## Ighv9-4 (Immunoglobulin heavy variable 9-4), Mus musculus [A0A075B5S9]

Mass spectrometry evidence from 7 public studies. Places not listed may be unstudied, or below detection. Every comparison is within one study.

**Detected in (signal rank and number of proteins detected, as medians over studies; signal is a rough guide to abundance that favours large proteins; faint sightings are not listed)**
* thoracic aorta — no. 570 of 7900 (1 study)
* afferent mesenteric lymph — no. 170 of 330 (1 study)
* blood plasma — no. 330 of 960 (4 studies, 140 to 540)
* efferent mesenteric lymph — no. 230 of 350 (1 study)
* synovial fluid — no. 1100 of 2000 (1 study)

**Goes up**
* 12 days after Trypanosoma brucei brucei infection vs before infection, in control Black mice [blood plasma of C57BL/6 (Black) mice]: 15x (n=3)
* 12 days after Trypanosoma brucei brucei infection vs before infection, in haptoglobin-knockout mice [blood plasma of haptoglobin-knockout mice]: 22x (n=3)